**Dynein axonemal assembly factor 4 (DNAAF4) in Homo sapiens [Q8WXU2]**

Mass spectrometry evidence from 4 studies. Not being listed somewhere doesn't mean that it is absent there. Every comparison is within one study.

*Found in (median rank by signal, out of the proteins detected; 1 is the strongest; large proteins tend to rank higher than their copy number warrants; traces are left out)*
bronchoalveolar lavage fluid	#3000 of 4600 (1 study)
RKO cells	#4500 of 7400 (1 study)
GAMG cells	#4800 of 7400 (1 study)
U-87 MG cells	#4900 of 7400 (1 study)
HaCaT cells	#5500 of 8400 (1 study)

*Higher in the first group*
miR-34a vs negative control siRNA — human HEK293T cells — 1.3× (n=5)

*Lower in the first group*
12 h after enzymatic dissociation vs undissociated monolayer — human induced pluripotent stem cell-derived retinal pigment epithelium monolayers — 1.5× (n=3)
48 h after enzymatic dissociation vs undissociated monolayer — human induced pluripotent stem cell-derived retinal pigment epithelium monolayers — 2× (n=3)